Helicobacter pylori Large ribosomal subunit protein bL12 (rplL)

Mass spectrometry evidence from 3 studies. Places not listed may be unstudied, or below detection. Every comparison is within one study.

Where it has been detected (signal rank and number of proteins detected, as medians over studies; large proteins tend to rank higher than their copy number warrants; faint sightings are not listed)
cultured cells	#21 of 1100 (3 studies, 16 to 49)

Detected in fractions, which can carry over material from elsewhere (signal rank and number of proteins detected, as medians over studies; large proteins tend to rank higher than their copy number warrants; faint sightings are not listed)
cultured cells, shaving supernatant	#18 of 800 (1 study)

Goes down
shaving supernatant of live Helicobacter pylori strain J99 cells | trypsin shaving vs no trypsin, 10 min, unfixed cells | 1.6-fold (n=4)
shaving supernatant of live Helicobacter pylori strain J99 cells | trypsin shaving vs no trypsin, 20 min, unfixed cells | 1.7-fold (n=4)
shaving supernatant of live Helicobacter pylori strain J99 cells | trypsin shaving vs no trypsin, 30 min, unfixed cells | 1.6-fold (n=4)
Helicobacter pylori ATCC 43504 cultures | luteolin (32 ug/ml, 24 h) vs DMSO | 2-fold (n=3)